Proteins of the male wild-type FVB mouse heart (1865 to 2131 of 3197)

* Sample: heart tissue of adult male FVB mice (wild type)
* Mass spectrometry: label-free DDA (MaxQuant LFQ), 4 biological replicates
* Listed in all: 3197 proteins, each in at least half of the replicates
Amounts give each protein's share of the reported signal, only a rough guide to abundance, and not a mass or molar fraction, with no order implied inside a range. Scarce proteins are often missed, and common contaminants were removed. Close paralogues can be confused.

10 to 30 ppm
Aars1; Acta1; Adprh; Anp32b; Anpep; Apoc3; Appl1; Arpc5; Asah1; Asb2; Atp6v1c1; Atxn10; Azgp1; Bag5; Bcap31; Bola3; Bzw1; C8b; Ca14; Camk1/Camk1d; Card19; Ccdc127; Ccdc18; Ccdc47; Ccdc51; Ccz1; Cd300lg; Cdk5.
Cep162; Chp1; Clta; Coa7; Copb2; Copg1; Cops7a; Coro1c; Cox15; Csnk2b; Cspg4; Csrp2; Cst3; Ctage5; Ctsf; Ctsz; Cul1; Cul2; Cuta; Cutc; Cxadr; Dars2; Dek; Dhrs7b; Dip2b; Dip2c; Dlg1; Dnajb2.
Dpt; Dusp23; Dync1i2; Echdc1; Edc4; Eif3h; Emc3; Enah; Ephx1; Epm2aip1; Epn1; Erlin2; Faf1; Fbln2; Fbln5; Filip1; Fkbp2; Flii; Fscn1; Gaa; Galm; Ganab; Gbp2; Get4; Gga1; Ghitm; Gimap4; Glg1.
Gna11; Gna13; Gnpat; Grn; Gss; H2-K1; Hebp1; Hectd1; Hgs; Hspa12a; Ifi47; Ighg2b; Impa2; Inpp5a; Insc; Isca1; Itih3; Itm2b; Jpt1; Kank3; Kctd12; Klc1; Kpna2; Kyat1; Lactb2; Lamtor5; Larp1; Lbr.
Ldhd; Lgmn; Lias; Lman2; Lonp2; Lrrc57; Macroh2a2; Map2k3; Mapk10; Mat2a; Mbnl1; Mcu; Mien1; Mpv17; Mrc1; Mrpl1; Mrpl17; Mrpl27; Mrpl43; Mrpl55; Mrps10; Mrps17; Mrps2; Mtatp8; Mtrex; Myh10; Naalad2; Nln.
Nomo1; Nono; Nop56; Nt5c2; Nt5dc3; Nudt13; Nudt2; Nudt21; Otud4; Parva; Pcbd2; Pcyt2; Pdap1; Pdp2; Pea15; Pecam1; Pex14; Pfdn5; Phka1; Phyh; Phyhd1; Plbd1; Plcd1; Pls1; Pnp; Ppm1k; Ppp1cc; Ppp1r2.
Ppp2r5d; Ppp6r1; Ppp6r3; Prkcsh; Prkg1; Prpf19; Prps1/Prps2; Psmb10; Psmd8; Psmf1; Pter; Ptpmt1; Pyroxd2; Q6PIU9 (Uncharacterized protein FLJ45252 homolog); Qrsl1; Rab11fip5; Rab3gap2; Rab4a; Rab5b; Ralgapa2; Ranbp2; Rbm39; Retreg1; Rhot2; Rilp; Rpl18a; Rpl9; Rps29.
Rsl1d1; Rufy1; S100a10; Sacs; Scarb2; Scn7a; Sdcbp; Sec16a; Sec22b; Serpinb1a; Serpine2; Sh3glb2; Shank3; Slc25a34; Slc25a51; Slc30a9; Slirp; Sms; Smtn; Snapin; Snrnp200; Snrpa; Snrpa1; Snrpd2; Snx1; Snx5; Sod3; Srp54.
Srrt; Srsf10; Srsf5; Stau1; Stub1; Stxbp3; Tafazzin; Tbcb; Tbrg4; Tecrl; Tgfb1i1; Thnsl2; Thrap3; Timm23; Tjp2; Tmed4; Tmem126a; Tmem38a; Tnks1bp1; Tomm34; Trnt1; Twf1; Txndc12; Uba6; Ucp3; Ufc1; Uqcc1; Uqcc3.
Uros; Vamp8; Vasp; Vcan; Vps13a; Vps28; Vps29; Wars2; Wdr37; Wnk1; Xpnpep3; Yap1; Ybx3; Yme1l1; Zw10.